Mus musculus Mitochondrial 2-oxodicarboxylate carrier (Slc25a21)

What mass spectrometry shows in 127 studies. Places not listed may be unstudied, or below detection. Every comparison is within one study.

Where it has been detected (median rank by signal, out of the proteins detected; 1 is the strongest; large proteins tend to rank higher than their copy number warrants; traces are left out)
- kidney tubules	rank 670 of 6100 (2 studies, 510 to 820)
- reticulocytes	rank 460 of 2000 (1 study)
- sperm	rank 810 of 4200 (3 studies, 760 to 1700)
- hepatoma cells	rank 1500 of 8600 (1 study)
- preCFU-E bone marrow progenitors	rank 1200 of 4400 (1 study)
- kidney	rank 1300 of 5100 (23 studies, middle half 1100 to 1700)
- hepatocytes	rank 1500 of 6600 (3 studies, 1200 to 1900)
- bone marrow	rank 1500 of 6200 (3 studies, 1200 to 2100)
- primary hepatocytes	rank 1600 of 4900 (2 studies, 1600 to 1700)
- liver	rank 1700 of 5200 (72 studies, middle half 1400 to 2200)
- spleen	rank 2400 of 8100 (7 studies, 980 to 4900)
- testis	rank 2600 of 5900 (5 studies, 1400 to 3000)
- astrocytes	rank 2800 of 6800 (2 studies, 2400 to 3200)
- glomerulus	rank 2300 of 4200 (3 studies, 1600 to 2400)
- Hepa 1-6 cells	rank 3200 of 6100 (2 studies, 2000 to 4500)
- LLC cells	rank 3200 of 5500 (1 study)
- forebrain	rank 3800 of 7600 (1 study)
- round spermatids	rank 4000 of 7000 (1 study)
- stomach	rank 4400 of 7400 (2 studies, 3600 to 5100)
- ML-1 cells	rank 4400 of 7000 (1 study)
- glomeruli	rank 5200 of 9700 (1 study)
- cortex	rank 4400 of 6700 (1 study)
- thalamus	rank 5400 of 8800 (1 study)
- brain endothelial cells	rank 5000 of 7200 (1 study)
- podocytes	rank 5200 of 7400 (1 study)
- brain	rank 6100 of 9400 (3 studies, 2100 to 6400)

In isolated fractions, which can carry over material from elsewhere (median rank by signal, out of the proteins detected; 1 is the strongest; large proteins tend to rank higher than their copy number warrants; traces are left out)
- kidney, integral membranes	rank 330 of 1700 (1 study)
- kidney, mitochondria	rank 460 of 1600 (1 study)
- liver, cytoplasm	rank 1500 of 6600 (1 study)

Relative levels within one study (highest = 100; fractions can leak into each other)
- kidney 100, liver 65, brain 28
- kidney 100, liver 72, brain 21
- kidney 100, spleen 97, bone marrow 70, liver 65, down to brain 9

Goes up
- DSS colitis day 80 vs healthy — decellularized extracellular matrix of colon from mice — 3.5x (n=5)
- 4 weeks vs 1 week of age — kidney of C57BL/6J mice — 3.3x (n=10)
- Slc6a6 (TauT) knockout vs wild type — Lin-negative leukemia stem cells sorted from spleens of leukemic mice — 4x (n=5)
- 4 weeks vs 1 week of age — liver of C57BL/6J mice — 3x (n=10)
- p62 S351A knock-in vs p62 wild type, both with hepatocyte Atg7 knockout — cytoplasmic fraction of livers from 3-month-old C57BL/6 mice — 3.1x
- p62 T352A knock-in vs p62 wild type, both with hepatocyte Atg7 knockout — cytoplasmic fraction of livers from 3-month-old C57BL/6 mice — 3.8x
- 24 h 2D culture of primary hepatocytes vs whole liver — primary hepatocytes isolated from liver of adult male C57BL/6NTac mice and 2D-cultured vs liver of adult male C57BL/6NTac mice — 9.5x (n=8)

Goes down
- unilateral ureteral obstruction vs sham operation — kidney of adult mice — quantified only in Sham (n=5)
- DEN-induced tumor vs saline-treated liver — mitochondria isolated from liver of adult C3H/HeJ mice — 3x (n=8)
- DEN-induced tumor vs nontumor tissue of DEN-treated mice — mitochondria isolated from liver of adult C3H/HeJ mice — 3x (n=9)
- CGI-58 ASO vs control ASO, both on CDAHFD — liver of mice fed a choline-deficient, L-amino acid-defined, high-fat diet — 1.5x (n=6)
- CCl4 vs olive oil control — liver of male C57BL/6 mice — 1.4x (n=3)
- hepatocyte Tsc1 knockout with RagA GTP vs wild type — livers of adult female mice after 24 h fasting — 1.4x (n=4)
- hepatocyte-specific Atg7 knockout vs control — cytoplasmic fraction of livers from 3-month-old C57BL/6 mice — 4.2x
- hepatocyte Atg7 knockout with p62 S351A vs control — cytoplasmic fraction of livers from 3-month-old C57BL/6 mice — 1.8x
- round spermatids vs late diplotene spermatocytes — sorted male germ cells from mouse testis — 3.3x (n=3)
- 4 weeks vs 1 week of age — spleen of C57BL/6J mice — 2.3x (n=10)
- 8 weeks vs 4 weeks of age — spleen of C57BL/6J mice — 2.9x (n=10)

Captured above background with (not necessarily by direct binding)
- PSD95 intrabody-TurboID vs control TurboID — biotinylated proteins captured from hippocampal CA1 pyramidal neurons of mice — quantified only in PSD95-TurboID (n=4)
- photocatalyst CAT-S labeling vs no-catalyst control — streptavidin pull-downs of mitochondrial proximity-labeled proteins from dissociated kidney cells of healthy C57BL/6 mice — 2.2x (n=3)

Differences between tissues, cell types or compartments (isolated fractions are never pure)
- kidney vs brain — Mus musculus — 3.5x higher (n=2)
- kidney vs brain — Mus musculus — 4.7x higher (n=2)
- lobule layer 8 vs lobule layer 1 — hepatocytes sorted by CD73 and E-cadherin from mouse liver — 6.4x lower (n=5)
- liver vs brain — Mus musculus — 2.3x higher (n=2)
- liver vs brain — Mus musculus — 3.4x higher (n=2)
- lung vs kidney — Mus musculus — quantified only in kidney (n=3)
- preCFU-E vs preMegE, both wild type — Mus musculus — 13x higher (n=3)